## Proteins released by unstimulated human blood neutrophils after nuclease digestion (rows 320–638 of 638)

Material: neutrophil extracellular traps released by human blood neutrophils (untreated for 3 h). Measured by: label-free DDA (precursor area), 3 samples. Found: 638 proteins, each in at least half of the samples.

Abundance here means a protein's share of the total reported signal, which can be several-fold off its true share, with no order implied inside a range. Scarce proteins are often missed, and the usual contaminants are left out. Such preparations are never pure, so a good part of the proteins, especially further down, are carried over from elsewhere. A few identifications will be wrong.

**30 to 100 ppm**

| gene | name | annotated in |
| --- | --- | --- |
| ACAP2 | Arf-GAP with coiled-coil, ANK repeat and PH domain-containing protein 2 | cell membrane and endosome membrane |
| ACTG1 | Actin, cytoplasmic 2 | cytoplasm and cytoskeleton |
| ANP32A | Acidic leucine-rich nuclear phosphoprotein 32 family member A | nucleus and cytoplasm |
| ANXA4 | Annexin A4 | zymogen granule membrane |
| APEH | Acylamino-acid-releasing enzyme | cytoplasm |
| ARF3 | ADP-ribosylation factor 3 | Golgi and cytoplasm |
| ARHGAP45 | Rho GTPase-activating protein 45 | cytoplasm and cell projection |
| ATP6V1G1 | V-type proton ATPase subunit G 1 | apical cell membrane |
| CA2 | Carbonic anhydrase 2 | cytoplasm and cell membrane |
| CAST | Calpastatin |  |
| CCT5 | T-complex protein 1 subunit epsilon | cytoplasm and cytoskeleton |
| CD14 | Monocyte differentiation antigen CD14 | cell membrane and secreted |
| CD59 | CD59 glycoprotein | cell membrane and secreted |
| CDV3 | Protein CDV3 homolog | cytoplasm |
| CNN2 | Calponin-2 |  |
| CORO1C | Coronin-1C | cell membrane and cell projection |
| COX6B1 | Cytochrome c oxidase subunit 6B1 | mitochondrion |
| CPNE3 | Copine-3 | nucleus and cytoplasm |
| DCPS | m7GpppX diphosphatase | cytoplasm and nucleus |
| DIAPH1 | Protein diaphanous homolog 1 | cell membrane and cell projection |
| EEF2 | Elongation factor 2 | cytoplasm and nucleus |
| EIF3J | Eukaryotic translation initiation factor 3 subunit J | cytoplasm |
| ERP44 | Endoplasmic reticulum resident protein 44 | endoplasmic reticulum |
| GANAB | Neutral alpha-glucosidase AB | endoplasmic reticulum and Golgi |
| GNAI2 | Guanine nucleotide-binding protein G(i) subunit alpha-2 | cytoplasm and cytoskeleton |
| GRB2 | Growth factor receptor-bound protein 2 | nucleus and cytoplasm |
| H2AX | Histone H2AX | nucleus and chromosome |
| HMGN3 | High mobility group nucleosome-binding domain-containing protein 3 | nucleus |
| HNRNPA3 | Heterogeneous nuclear ribonucleoprotein A3 | nucleus |
| IGLL5 | Immunoglobulin lambda-like polypeptide 5 | secreted |
| ITGA2B | Integrin alpha-IIb | membrane |
| ITGB3 | Integrin beta-3 | cell membrane and cell projection |
| KIF7 | Kinesin-like protein KIF7 | cell projection and cilium |
| LAMP1 | Lysosome-associated membrane glycoprotein 1 | lysosome and endosome membrane |
| LAP3 | Cytosol aminopeptidase | cytoplasm |
| LRRFIP1 | Leucine-rich repeat flightless-interacting protein 1 | nucleus and cytoplasm |
| MAN2B1 | Lysosomal alpha-mannosidase | lysosome |
| MARCKS | Myristoylated alanine-rich C-kinase substrate | cell membrane and cytoplasm |
| MYL12B | Myosin regulatory light chain 12B |  |
| MYO1F | Unconventional myosin-If |  |
| NCF2 | Neutrophil cytosol factor 2 | cytoplasm |
| NQO2 | Ribosyldihydronicotinamide dehydrogenase [quinone] | cytoplasm |
| P4HB | Protein disulfide-isomerase | endoplasmic reticulum and melanosome |
| PAFAH1B1 | Platelet-activating factor acetylhydrolase IB subunit beta | cytoplasm and cytoskeleton |
| PAK2 | Serine/threonine-protein kinase PAK 2 | cytoplasm and nucleus |
| PCBP1 | Poly(rC)-binding protein 1 | nucleus and cytoplasm |
| PDCD6IP | Programmed cell death 6-interacting protein | cytoplasm and cytosol |
| PGM1 | Phosphoglucomutase-1 | cytoplasm |
| PPP1CA | Serine/threonine-protein phosphatase PP1-alpha catalytic subunit | cytoplasm and nucleus |
| PRG3 | Proteoglycan 3 | cytoplasmic granule |
| PRSS57 | Serine protease 57 | cytoplasmic granule lumen and secreted |
| PSMA3 | Proteasome subunit alpha type-3 | cytoplasm and nucleus |
| PSMB10 | Proteasome subunit beta type-10 | cytoplasm and nucleus |
| PSMB2 | Proteasome subunit beta type-2 | cytoplasm and nucleus |
| PTPA | Serine/threonine-protein phosphatase 2A activator | cytoplasm and nucleus |
| RAB7A | Ras-related protein Rab-7a | cytoplasmic vesicle and phagosome membrane |
| RABGAP1L | Rab GTPase-activating protein 1-like, isoform 10 |  |
| RAP1B | Ras-related protein Rap-1b | cell membrane and cytoplasm |
| RPIA | Ribose-5-phosphate isomerase |  |
| RPL13 | Large ribosomal subunit protein eL13 | cytoplasm |
| SEPTIN7 | Septin-7 | cytoplasm and chromosome |
| SIGLEC9 | Sialic acid-binding Ig-like lectin 9 | membrane |
| SLC4A1 | Band 3 anion transport protein | cell membrane and basolateral cell membrane |
| SLPI | Antileukoproteinase | secreted |
| SRSF3 | Serine/arginine-rich splicing factor 3 | nucleus and cytoplasm |
| TMOD3 | Tropomodulin-3 | cytoplasm and cytoskeleton |
| YWHAE | 14-3-3 protein epsilon | nucleus and cytoplasm |

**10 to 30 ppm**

| symbol | protein | annotated in |
| --- | --- | --- |
| ACTA1 | Actin, alpha skeletal muscle | cytoplasm and cytoskeleton |
| ACTR1A | Alpha-centractin | cytoplasm and cytoskeleton |
| ADAM8 | Disintegrin and metalloproteinase domain-containing protein 8 | membrane |
| ADK | Adenosine kinase | nucleus and cytoplasm |
| ADSS2 | Adenylosuccinate synthetase isozyme 2 | cytoplasm and mitochondrion |
| AHCY | Adenosylhomocysteinase | cytoplasm and melanosome |
| AIMP1 | Aminoacyl tRNA synthase complex-interacting multifunctional protein 1 | nucleus and cytoplasm |
| ALAD | Delta-aminolevulinic acid dehydratase | cytoplasm and cytosol |
| ALYREF | THO complex subunit 4 | nucleus and cytoplasm |
| ARAP1 | Arf-GAP with Rho-GAP domain, ANK repeat and PH domain-containing protein 1 | cytoplasm and Golgi |
| ARHGAP25 | Rho GTPase-activating protein 25 |  |
| ARSB | Arylsulfatase B | lysosome and cell surface |
| ATP5F1B | ATP synthase F(1) complex subunit beta, mitochondrial | mitochondrion |
| ATP5IF1 | ATPase inhibitor, mitochondrial | mitochondrion |
| ATP6V1A | V-type proton ATPase catalytic subunit A | cytoplasm and cytosol |
| BLVRB | Flavin reductase (NADPH) | cytoplasm |
| BPGM | Bisphosphoglycerate mutase |  |
| BPIFB1 | BPI fold-containing family B member 1 | secreted |
| C11orf54 | Ester hydrolase C11orf54 | nucleus and cytoplasm |
| CA4 | Carbonic anhydrase 4 | cell membrane |
| CAB39 | Calcium-binding protein 39 | cytoplasm |
| CACYBP | Calcyclin-binding protein | nucleus and cytoplasm |
| CALR | Calreticulin | endoplasmic reticulum and cytoplasm |
| CAPZA2 | F-actin-capping protein subunit alpha-2 |  |
| CAVIN2 | Caveolae-associated protein 2 | cytoplasm and cytosol |
| CCT3 | T-complex protein 1 subunit gamma | cytoplasm |
| CCT4 | T-complex protein 1 subunit delta | cytoplasm and melanosome |
| CDC37 | Hsp90 co-chaperone Cdc37 | cytoplasm |
| CLEC12A | C-type lectin domain family 12 member A | cell membrane |
| CSRP1 | Cysteine and glycine-rich protein 1 | nucleus |
| CST7 | Cystatin-F | secreted and cytoplasm |
| CSTB | Cystatin-B | cytoplasm and nucleus |
| CYBB | NADPH oxidase 2 | cell membrane |
| CYRIB | CYFIP-related Rac1 interactor B | membrane and mitochondrion |
| DBI | Acyl-CoA-binding protein | endoplasmic reticulum and Golgi |
| DBNL | Drebrin-like protein | cytoplasm and cytoskeleton |
| DEF6 | Differentially expressed in FDCP 6 homolog | cytoplasm and cell membrane |
| DPYSL2 | Dihydropyrimidinase-related protein 2 | cytoplasm and cytosol |
| DSP | Desmoplakin | cell junction and desmosome |
| DYNLRB2 | Dynein light chain roadblock-type 2 | cytoplasm and cytoskeleton |
| EEF1D | Elongation factor 1-delta | nucleus |
| EHD1 | EH domain-containing protein 1 | recycling endosome membrane and early endosome membrane |
| EIF2S2 | Eukaryotic translation initiation factor 2 subunit 2 | cytoplasm and cytosol |
| EIF3A | Eukaryotic translation initiation factor 3 subunit A | cytoplasm |
| ENSA | Alpha-endosulfine | cytoplasm |
| ESYT1 | Extended synaptotagmin-1 | endoplasmic reticulum and cell membrane |
| FAH | Fumarylacetoacetase |  |
| FBP1 | Fructose-1,6-bisphosphatase 1 |  |
| FMNL1 | Formin-like protein 1 | cytoplasm and cell membrane |
| FYB1 | FYN-binding protein 1 | cytoplasm and nucleus |
| GDI1 | Rab GDP dissociation inhibitor alpha | cytoplasm and Golgi |
| GGCT | Gamma-glutamylcyclotransferase |  |
| GLO1 | Lactoylglutathione lyase |  |
| GNPDA1 | Glucosamine-6-phosphate deaminase 1 | cytoplasm |
| GOT1 | Aspartate aminotransferase, cytoplasmic | cytoplasm |
| H2AC21 | Histone H2A type 2-B | nucleus and chromosome |
| H2AC25 | Histone H2A type 3 | nucleus and chromosome |
| HAGH | Hydroxyacylglutathione hydrolase, mitochondrial | mitochondrion and cytoplasm |
| HCK | Tyrosine-protein kinase HCK | lysosome and membrane |
| HEXB | Beta-hexosaminidase subunit beta | lysosome and cytoplasmic vesicle |
| HLA-C | HLA class I histocompatibility antigen, C alpha chain | cell membrane and endoplasmic reticulum |
| HMGN4 | High mobility group nucleosome-binding domain-containing protein 4 | nucleus |
| HNRNPD | Heterogeneous nuclear ribonucleoprotein D0 | nucleus and cytoplasm |
| HNRNPL | Heterogeneous nuclear ribonucleoprotein L | nucleus and nucleoplasm |
| HNRNPR | Heterogeneous nuclear ribonucleoprotein R | nucleus and microsome |
| HSPB1 | Heat shock protein beta-1 | cytoplasm and nucleus |
| IFI16 | Gamma-interferon-inducible protein 16 | nucleus and cytoplasm |
| IQGAP1 | Ras GTPase-activating-like protein IQGAP1 | cell membrane and nucleus |
| KIF5B | Kinesin-1 heavy chain | cytoplasm and cytoskeleton |
| LBR | Delta(14)-sterol reductase LBR | nucleus and endoplasmic reticulum |
| LGALS1 | Galectin-1 | secreted and extracellular space |
| LILRA6 | Leukocyte immunoglobulin-like receptor subfamily A member 6 | membrane |
| LSM3 | U6 snRNA-associated Sm-like protein LSm3 | nucleus |
| MMP25 | Matrix metalloproteinase-25 | cell membrane and secreted |
| MYO18A | Unconventional myosin-XVIIIa | Golgi and cytoplasm |
| NONO | Non-POU domain-containing octamer-binding protein | nucleus and nucleolus |
| NUTF2 | Nuclear transport factor 2 | cytoplasm and cytosol |
| OSTF1 | Osteoclast-stimulating factor 1 | cytoplasm |
| PA2G4 | Proliferation-associated protein 2G4 | cytoplasm and nucleus |
| PCNP | PEST proteolytic signal-containing nuclear protein | nucleus |
| PDCD5 | Programmed cell death protein 5 |  |
| PFDN2 | Prefoldin subunit 2 | nucleus and cytoplasm |
| PGLS | 6-phosphogluconolactonase | cytoplasm |
| PLIN3 | Perilipin-3 | lipid droplet and endosome membrane |
| PRDX6 | Peroxiredoxin-6 | cytoplasm and lysosome |
| PRKCD | Protein kinase C delta type | cytoplasm and perinuclear region |
| PSMB1 | Proteasome subunit beta type-1 | cytoplasm and nucleus |
| PSMB3 | Proteasome subunit beta type-3 | cytoplasm and nucleus |
| PSMB6 | Proteasome subunit beta type-6 | cytoplasm and nucleus |
| PSMC2 | 26S proteasome regulatory subunit 7 | cytoplasm |
| PSMD3 | 26S proteasome non-ATPase regulatory subunit 3 |  |
| PYGB | Glycogen phosphorylase, brain form |  |
| RAB10 | Ras-related protein Rab-10 | cytoplasmic vesicle membrane and Golgi |
| RAB27A | Ras-related protein Rab-27A | membrane and melanosome |
| RAB2A | Ras-related protein Rab-2A | endoplasmic reticulum and melanosome |
| RAB5B | Ras-related protein Rab-5B | cell membrane and early endosome membrane |
| RALB | Ras-related protein Ral-B | cell membrane and midbody |
| RPE | Ribulose-phosphate 3-epimerase |  |
| RPL23A | Large ribosomal subunit protein uL23 | cytoplasm and nucleus |
| RPL6 | Large ribosomal subunit protein eL6 | cytoplasm and cytosol |
| RPS27 | Small ribosomal subunit protein eS27 | cytoplasm and nucleus |
| SEPTIN6 | Septin-6 | cytoplasm and cytoskeleton |
| SERBP1 | SERPINE1 mRNA-binding protein 1 | cytoplasm and nucleus |
| SFPQ | Splicing factor, proline- and glutamine-rich | nucleus and cytoplasm |
| SH3BGRL | Adapter SH3BGRL | cytoplasm and cytosol |
| SH3KBP1 | SH3 domain-containing kinase-binding protein 1 | cytoplasm and cytoskeleton |
| SIGLEC5 | Sialic acid-binding Ig-like lectin 5 | membrane |
| SNRPB | Small nuclear ribonucleoprotein-associated proteins B and B' | cytoplasm and cytosol |
| SNRPD2 | Small nuclear ribonucleoprotein Sm D2 | cytoplasm and cytosol |
| SPTBN1 | Spectrin beta chain, non-erythrocytic 1 | cytoplasm and cytoskeleton |
| SRGN | Serglycin | cytoplasmic granule and cytolytic granule |
| SRP14 | Signal recognition particle 14 kDa protein | cytoplasm |
| SRSF2 | Serine/arginine-rich splicing factor 2 | nucleus and nucleoplasm |
| STIP1 | Stress-induced-phosphoprotein 1 | cytoplasm and nucleus |
| STK10 | Serine/threonine-protein kinase 10 | cell membrane |
| SUB1 | Activated RNA polymerase II transcriptional coactivator p15 | nucleus |
| TAGLN2 | Transgelin-2 |  |
| THYN1 | Thymocyte nuclear protein 1 | nucleus |
| TMPO | Lamina-associated polypeptide 2, isoforms beta/gamma | nucleus and cytoplasm |
| TPD52L2 | Tumor protein D54 |  |
| TSG101 | Tumor susceptibility gene 101 protein | cytoplasm and early endosome membrane |
| TSN | Translin | cytoplasm and nucleus |
| TSNAX | Translin-associated protein X | cytoplasm and perinuclear region |
| TUBB1 | Tubulin beta-1 chain | cytoplasm and cytoskeleton |
| UBA1 | Ubiquitin-like modifier-activating enzyme 1 | cytoplasm and mitochondrion |
| UBE2V2 | Ubiquitin-conjugating enzyme E2 variant 2 |  |
| UFC1 | Ubiquitin-fold modifier-conjugating enzyme 1 |  |
| UGP2 | UTP--glucose-1-phosphate uridylyltransferase | cytoplasm |
| VAMP8 | Vesicle-associated membrane protein 8 | lysosome and early endosome membrane |
| VNN1 | Pantetheinase | cell membrane |
| VSTM1 | V-set and transmembrane domain-containing protein 1 | membrane and secreted |
| XRCC6 | X-ray repair cross-complementing protein 6 | nucleus and chromosome |
| YWHAQ | 14-3-3 protein theta | cytoplasm |

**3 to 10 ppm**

| gene | name | annotated in |
| --- | --- | --- |
| ACLY | ATP-citrate synthase | cytoplasm and cytosol |
| ADAM10 | Disintegrin and metalloproteinase domain-containing protein 10 | cell membrane and Golgi |
| ADD1 | Alpha-adducin | cytoplasm and cytoskeleton |
| AIF1 | Allograft inflammatory factor 1 | cytoplasm and cytoskeleton |
| AKR1A1 | Aldo-keto reductase family 1 member A1 | cytoplasm and cytosol |
| ALDOC | Fructose-bisphosphate aldolase C |  |
| ANXA5 | Annexin A5 |  |
| APP | Amyloid-beta precursor protein | cell membrane and membrane |
| ARCN1 | Coatomer subunit delta | cytoplasm and Golgi |
| ARHGEF1 | Rho guanine nucleotide exchange factor 1 | cytoplasm and membrane |
| ATP2A3 | Sarcoplasmic/endoplasmic reticulum calcium ATPase 3 | nucleus and endoplasmic reticulum |
| BAX | Apoptosis regulator BAX | mitochondrion and cytoplasm |
| BID | BH3-interacting domain death agonist | cytoplasm and mitochondrion |
| CALD1 | Caldesmon | cytoplasm and cytoskeleton |
| CAPNS1 | Calpain small subunit 1 | cytoplasm and cell membrane |
| CCT8 | T-complex protein 1 subunit theta | cytoplasm and cytoskeleton |
| CD101 | Immunoglobulin superfamily member 2 | membrane |
| CD33 | Myeloid cell surface antigen CD33 | cell membrane and peroxisome |
| CHMP4B | Charged multivesicular body protein 4b | cytoplasm and cytosol |
| CLTC | Clathrin heavy chain 1 | cytoplasmic vesicle membrane and membrane |
| CMPK1 | UMP-CMP kinase | nucleus and cytoplasm |
| COPA | Coatomer subunit alpha | cytoplasm and Golgi |
| CST3 | Cystatin-C | secreted |
| CTSC | Dipeptidyl peptidase 1 | lysosome |
| CTSD | Cathepsin D | lysosome and melanosome |
| DDX39B | Spliceosome RNA helicase DDX39B | nucleus and cytoplasm |
| DNM2 | Dynamin-2 | cytoplasm and cytoskeleton |
| EIF4B | Eukaryotic translation initiation factor 4B |  |
| EIF5A | Eukaryotic translation initiation factor 5A-1 | cytoplasm and nucleus |
| ENO3 | Beta-enolase | cytoplasm |
| FGR | Tyrosine-protein kinase Fgr | cell membrane and cell projection |
| GBE1 | 1,4-alpha-glucan-branching enzyme |  |
| GFUS | GDP-L-fucose synthase |  |
| GLOD4 | Glyoxalase domain-containing protein 4 | mitochondrion |
| GNAL | Guanine nucleotide-binding protein G(olf) subunit alpha | cell membrane |
| GNB1 | Guanine nucleotide-binding protein G(I)/G(S)/G(T) subunit beta-1 |  |
| GNB2 | Guanine nucleotide-binding protein G(I)/G(S)/G(T) subunit beta-2 | cytoplasm and perinuclear region |
| GYS1 | Glycogen [starch] synthase, muscle |  |
| H2AZ2 | Histone H2A.V | nucleus and chromosome |
| HDHD2 | Haloacid dehalogenase-like hydrolase domain-containing protein 2 |  |
| HNRNPM | Heterogeneous nuclear ribonucleoprotein M | nucleus and nucleolus |
| IMPA1 | Inositol monophosphatase 1 | cytoplasm |
| INPP5D | Phosphatidylinositol 3,4,5-trisphosphate 5-phosphatase 1 | cytoplasm and cell membrane |
| KHDRBS1 | KH domain-containing, RNA-binding, signal transduction-associated protein 1 | nucleus and cytoplasm |
| LSM4 | U6 snRNA-associated Sm-like protein LSm4 | nucleus |
| LSM8 | U6 snRNA-associated Sm-like protein LSm8 | nucleus |
| LTBP1 | Latent-transforming growth factor beta-binding protein 1 | secreted and extracellular space |
| LYN | Tyrosine-protein kinase Lyn | cell membrane and nucleus |
| MAP2K1 | Dual specificity mitogen-activated protein kinase kinase 1 | cytoplasm and cytoskeleton |
| MAPRE1 | Microtubule-associated protein RP/EB family member 1 | cytoplasm and cytoskeleton |
| MSRA | Mitochondrial peptide methionine sulfoxide reductase | mitochondrion and cytoplasm |
| MTAP | S-methyl-5'-thioadenosine phosphorylase | cytoplasm and nucleus |
| NADK | NAD kinase |  |
| OXSR1 | Serine/threonine-protein kinase OSR1 | cytoplasm |
| PARVG | Gamma-parvin | cell junction and focal adhesion |
| PCMT1 | Protein-L-isoaspartate(D-aspartate) O-methyltransferase | cytoplasm and cytosol |
| PIP4K2A | Phosphatidylinositol 5-phosphate 4-kinase type-2 alpha | cell membrane and nucleus |
| PLAU | Urokinase-type plasminogen activator | secreted |
| PLEC | Plectin | cytoplasm and cytoskeleton |
| PPP6C | Serine/threonine-protein phosphatase 6 catalytic subunit | mitochondrion and cytoplasm |
| PSMB7 | Proteasome subunit beta type-7 | cytoplasm and nucleus |
| PSME1 | Proteasome activator complex subunit 1 |  |
| PTMS | Parathymosin |  |
| RAB1A | Ras-related protein Rab-1A | Golgi and endoplasmic reticulum |
| RAB6A | Ras-related protein Rab-6A | Golgi and cytoplasmic vesicle |
| RALY | RNA-binding protein Raly | nucleus |
| RBM8A | RNA-binding protein 8A | nucleus and cytoplasm |
| RNPEP | Aminopeptidase B | secreted |
| ROCK1 | Rho-associated protein kinase 1 | cytoplasm and cytoskeleton |
| RP2 | Protein XRP2 | cell membrane and cell projection |
| RPS14 | Small ribosomal subunit protein uS11 | cytoplasm and nucleus |
| RPS6 | Small ribosomal subunit protein eS6 | cytoplasm and nucleus |
| RPSA | Small ribosomal subunit protein uS2 | cell membrane and cytoplasm |
| SARS1 | Serine--tRNA ligase, cytoplasmic | cytoplasm and nucleus |
| SEPTIN9 | Septin-9 | cytoplasm and cytoskeleton |
| SET | Protein SET | cytoplasm and cytosol |
| SKAP2 | Src kinase-associated phosphoprotein 2 | cytoplasm |
| SLC2A3 | Solute carrier family 2, facilitated glucose transporter member 3 | cell membrane and perikaryon |
| SNRPE | Small nuclear ribonucleoprotein E | cytoplasm and cytosol |
| STBD1 | Starch-binding domain-containing protein 1 | preautophagosomal structure membrane and endoplasmic reticulum |
| STK4 | Serine/threonine-protein kinase 4 | cytoplasm and nucleus |
| TWF2 | Twinfilin-2 | cytoplasm and cytoskeleton |
| UBE2I | SUMO-conjugating enzyme UBC9 | nucleus and cytoplasm |
| UNC13D | Protein unc-13 homolog D | cytoplasm and membrane |
| USP5 | Ubiquitin carboxyl-terminal hydrolase 5 | cytoplasm and stress granule |
| VNN2 | Pantetheine hydrolase VNN2 | cell membrane |
| VWF | von Willebrand factor | secreted and extracellular space |
| YBX1 | Y-box-binding protein 1 | cytoplasm and nucleus |

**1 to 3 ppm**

| gene name | description | annotated in |
| --- | --- | --- |
| ARSA | Arylsulfatase A | endoplasmic reticulum and lysosome |
| BCAP31 | B-cell receptor-associated protein 31 | endoplasmic reticulum |
| CBR1 | Carbonyl reductase [NADPH] 1 | cytoplasm |
| DDAH2 | Putative hydrolase DDAH2 | cytoplasm and mitochondrion |
| EPB41 | Protein 4.1 | cytoplasm and cytoskeleton |
| EPRS1 | Bifunctional glutamate/proline--tRNA ligase | cytoplasm and cytosol |
| GIMAP4 | GTPase IMAP family member 4 | cytoplasm and cytosol |
| HYOU1 | Hypoxia up-regulated protein 1 | endoplasmic reticulum |
| IL18 | Interleukin-18 | cytoplasm and cytosol |
| KRT7 | Keratin, type II cytoskeletal 7 | cytoplasm |
| LSM2 | U6 snRNA-associated Sm-like protein LSm2 | nucleus |
| MAP2K2 | Dual specificity mitogen-activated protein kinase kinase 2 | cytoplasm and membrane |
| NUCKS1 | Nuclear ubiquitous casein and cyclin-dependent kinase substrate 1 | nucleus and chromosome |
| NUDT5 | ADP-sugar pyrophosphatase | nucleus |
| PADI2 | Protein-arginine deiminase type-2 | cytoplasm |
| PTPN12 | Tyrosine-protein phosphatase non-receptor type 12 | cytoplasm and cell junction |
| PYCARD | Apoptosis-associated speck-like protein containing a CARD | cytoplasm and inflammasome |
| RAB3D | Ras-related protein Rab-3D | cell membrane |
| RAB5C | Ras-related protein Rab-5C | cell membrane and early endosome membrane |
| RCC2 | Protein RCC2 | nucleus and nucleolus |
| RNH1 | Ribonuclease inhibitor | cytoplasm and nucleus |
| SEMA4A | Semaphorin-4A | cell membrane |
| STXBP2 | Syntaxin-binding protein 2 |  |
| SVIL | Supervillin | cell membrane and cytoplasm |
| TCP1 | T-complex protein 1 subunit alpha | cytoplasm and cytosol |
| TUBB | Tubulin beta chain | cytoplasm and cytoskeleton |
| TXNDC17 | Thioredoxin domain-containing protein 17 | cytoplasm |
| VPS35 | Vacuolar protein sorting-associated protein 35 | cytoplasm and membrane |

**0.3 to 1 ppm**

| gene | description | annotated in |
| --- | --- | --- |
| NPEPPS | Puromycin-sensitive aminopeptidase | cytoplasm and cytosol |
| PAICS | Bifunctional phosphoribosylaminoimidazole carboxylase/phosphoribosylaminoimidazole succinocarboxamide synthetase |  |
| PRDX3 | Thioredoxin-dependent peroxide reductase, mitochondrial | mitochondrion and cytoplasm |